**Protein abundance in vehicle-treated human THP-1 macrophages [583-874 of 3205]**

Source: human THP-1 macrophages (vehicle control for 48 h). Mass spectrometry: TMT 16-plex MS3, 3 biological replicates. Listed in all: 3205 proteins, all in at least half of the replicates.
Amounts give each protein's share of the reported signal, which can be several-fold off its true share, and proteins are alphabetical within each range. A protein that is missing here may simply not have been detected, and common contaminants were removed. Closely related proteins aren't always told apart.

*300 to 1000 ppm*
ACAD9 [Q9H845]
ACADM [P11310]
ACAT1 [P24752]
ADAR [P55265]
ADK [P55263]
AK1 [P00568]
ALCAM [Q13740]
ANP32A [P39687]
AP2A1 [O95782]
AP2A2 [O94973]
AP2M1 [Q96CW1]
APRT [P07741]
ARF4 [P18085]
ARHGAP18 [Q8N392]
ARHGDIA [P52565]
ARHGEF1 [Q92888]
ARL1 [P40616]
ARL8A [Q96BM9]
ARPC5L [Q9BPX5]
ASS1 [P00966]
ATP6V0D1 [P61421]
ATP6V1E1 [P36543]
CAPN1 [P07384]
CAPNS1 [P04632]
CD63 [P08962]
CDK5RAP3 [Q96JB5]
CEP170 [Q5SW79]
CHD4 [Q14839]
CKAP5 [Q14008]
CLTA [P09496]
CNN2 [Q99439]
CPPED1 [Q9BRF8]
CPT1A [P50416]
CRTAP [O75718]
CSDE1 [O75534]
CSRP1 [P21291]
CSTB [P04080]
DARS2 [Q6PI48]
DBI [P07108]
DCTN1 [Q14203]
DDT [P30046]
DDX1 [Q92499]
DDX5 [P17844]
DNAJA2 [O60884]
DNAJB11 [Q9UBS4]
DOCK5 [Q9H7D0]
DPM1 [O60762]
DSTN [P60981]
DYNC1I2 [Q13409]
DYNC1LI1 [Q9Y6G9]
ECH1 [Q13011]
EHD1 [Q9H4M9]
EIF2A [Q9BY44]
EIF2S2 [P20042]
EIF3H [O15372]
EIF3J [O75822]
EIF6 [P56537]
ELMO2 [Q96JJ3]
ELOB [Q15370]
EMC1 [Q8N766]
EPB41L2 [O43491]
ERAP1 [Q9NZ08]
ERLIN2 [O94905]
ESD [P10768]
ESYT2 [A0FGR8]
ETHE1 [O95571]
EVL [Q9UI08]
GGCT [O75223]
GNAI2 [P04899]
GNS [P15586]
GPC4 [O75487]
GRB2 [P62993]
GRPEL1 [Q9HAV7]
GSR [P00390]
GSTM3 [P21266]
HADH [Q16836]
HMGB1 [P09429]
HNRNPF [P52597]
HNRNPUL2 [Q1KMD3]
HPRT1 [P00492]
HSD17B11 [Q8NBQ5]
IDH3A [P50213]
IGF2R [P11717]
IL1RN [P18510]
IMPA1 [P29218]
IMPDH2 [P12268]
INPP5D [Q92835]
INPPL1 [O15357]
IPO4 [Q8TEX9]
IPO5 [O00410]
ITGA5 [P08648]
KLC1 [Q07866]
LACTB [P83111]
LARP1 [Q6PKG0]
LIMS1 [P48059]
LMNB2 [Q03252]
LRPAP1 [P30533]
LSP1 [P33241]
MAN2B1 [O00754]
MAP1S [Q66K74]
MAT2B [Q9NZL9]
MATR3 [P43243]
MICAL1 [Q8TDZ2]
MMP9 [P14780]
MYBBP1A [Q9BQG0]
MYL12B [O14950]
MYLK [Q15746]
NAA15 [Q9BXJ9]
NAA50 [Q9GZZ1]
NACA [Q13765]
NARS1 [O43776]
NAXE [Q8NCW5]
NDRG1 [Q92597]
NME1 [P15531]
NOMO2 [Q5JPE7]
NONO [Q15233]
NUCB1 [Q02818]
NUCB2 [P80303]
NUTF2 [P61970]
OAT [P04181]
PCMT1 [P22061]
PDHB [P11177]
PDXK [O00764]
PFKP [Q01813]
PGLS [O95336]
POR [P16435]
PPP1CA [P62136]
PPP1R7 [Q15435]
PPP2R2A [P63151]
PPP6C [O00743]
PRMT5 [O14744]
PRPF19 [Q9UMS4]
PRPF8 [Q6P2Q9]
PRPS1 [P60891]
PRXL2A [Q9BRX8]
PSMA6 [P60900]
PSMB8 [P28062]
PSMD6 [Q15008]
PTPN1 [P18031]
PTPRE [P23469]
PUF60 [Q9UHX1]
PYGL [P06737]
QPRT [Q15274]
RAB13 [P51153]
RAB21 [Q9UL25]
RAB31 [Q13636]
RABGGTA [Q92696]
RANGAP1 [P46060]
RCN1 [Q15293]
RECQL [P46063]
REEP5 [Q00765]
RO60 [P10155]
RPL11 [P62913]
RPL13 [P26373]
RPL14 [P50914]
RPL17 [P18621]
RPL19 [P84098]
RPL21 [P46778]
RPL22 [P35268]
RPL27 [P61353]
RPL28 [P46779]
RPL29 [P47914]
RPL35A [P18077]
RPL36 [Q9Y3U8]
RPL5 [P46777]
RPL9 [P32969]
RPLP1 [P05386]
RPS18 [P62269]
RPS24 [P62847]
RSL1D1 [O76021]
RTCA [O00442]
RTCB [Q9Y3I0]
RUVBL2 [Q9Y230]
SAMHD1 [Q9Y3Z3]
SARS1 [P49591]
SEC24C [P53992]
SEC63 [Q9UGP8]
SEPTIN11 [Q9NVA2]
SERPINB8 [P50452]
SF3A1 [Q15459]
SF3B3 [Q15393]
SFPQ [P23246]
SGTA [O43765]
SH3BGRL3 [Q9H299]
SH3BP1 [Q9Y3L3]
SH3GLB1 [Q9Y371]
SH3KBP1 [Q96B97]
SKP1 [P63208]
SLC3A2 [P08195]
SLC4A7 [Q9Y6M7]
SMAP2 [Q8WU79]
SNRNP70 [P08621]
SNRPA [P09012]
SNRPD2 [P62316]
SNRPD3 [P62318]
SNX6 [Q9UNH7]
SPTBN1 [Q01082]
SRP68 [Q9UHB9]
SRP72 [O76094]
SRP9 [P49458]
SRSF1 [Q07955]
SSRP1 [Q08945]
STAT1 [P42224]
STMN1 [P16949]
STRAP [Q9Y3F4]
SUCLA2 [Q9P2R7]
TAP2 [Q03519]
TAPBP [O15533]
TARDBP [Q13148]
TBCE [Q15813]
TBL2 [Q9Y4P3]
TECR [Q9NZ01]
TMED2 [Q15363]
TMOD3 [Q9NYL9]
TMSB10 [P63313]
TOR1AIP1 [Q5JTV8]
TPR [P12270]
TRAP1 [Q12931]
TRIM25 [Q14258]
TSC22D4 [Q9Y3Q8]
TUBB6 [Q9BUF5]
TXNDC17 [Q9BRA2]
UBA2 [Q9UBT2]
UQCRC1 [P31930]
UQCRC2 [P22695]
USP15 [Q9Y4E8]
USP7 [Q93009]
VPS33B [Q9H267]
XPO7 [Q9UIA9]
YWHAH [Q04917]

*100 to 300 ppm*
ABI1 [Q8IZP0]
AHSA1 [O95433]
AIP [O00170]
AKR7A2 [O43488]
BID [P55957]
CAPRIN1 [Q14444]
CBX5 [P45973]
CDK5 [Q00535]
CPNE1 [Q99829]
CUL5 [Q93034]
CUTA [O60888]
CYB5R3 [P00387]
DHPS [P49366]
EDF1 [O60869]
EFTUD2 [Q15029]
ERMP1 [Q7Z2K6]
ERO1A [Q96HE7]
FAH [P16930]
FIS1 [Q9Y3D6]
FLII [Q13045]
GGA1 [Q9UJY5]
GLB1 [P16278]
GNB1 [P62873]
GRIPAP1 [Q4V328]
HP1BP3 [Q5SSJ5]
IL1B [P01584]
IPO9 [Q96P70]
LGALS3 [P17931]
LMAN2 [Q12907]
MANF [P55145]
MMP14 [P50281]
MTPN [P58546]
NDUFA4 [O00483]
NRDC [O43847]
NUCKS1 [Q9H1E3]
OSBPL8 [Q9BZF1]
P3H1 [Q32P28]
PARVG [Q9HBI0]
PCM1 [Q15154]
PDHA1 [P08559]
PHB1 [P35232]
PPP2R5D [Q14738]
PRPF40A [O75400]
PSMB10 [P40306]
RHEB [Q15382]
RMDN3 [Q96TC7]
RPL27A [P46776]
RPL31 [P62899]
SAE1 [Q9UBE0]
SEC22B [O75396]
SEPTIN9 [Q9UHD8]
SF3A3 [Q12874]
SNRPB [P14678]
SQLE [Q14534]
SRSF4 [Q08170]
TBCD [Q9BTW9]
TCOF1 [Q13428]
TNKS1BP1 [Q9C0C2]
TOMM7 [Q9P0U1]
TSG101 [Q99816]
USP14 [P54578]
VPS4B [O75351]